== Activin receptor type-1B (Acvr1b) in Rattus norvegicus ==

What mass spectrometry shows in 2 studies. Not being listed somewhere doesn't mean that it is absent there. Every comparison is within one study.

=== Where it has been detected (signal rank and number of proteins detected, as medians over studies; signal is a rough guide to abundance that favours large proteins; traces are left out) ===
  frontal cortex [no. 2400 of 6700 (1 study)]
  lateral septum [no. 2300 of 3800 (1 study)]

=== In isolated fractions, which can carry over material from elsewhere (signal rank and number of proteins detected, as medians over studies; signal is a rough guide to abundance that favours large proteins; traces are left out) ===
  frontal cortex, synaptosomes [no. 2000 of 6700 (1 study)]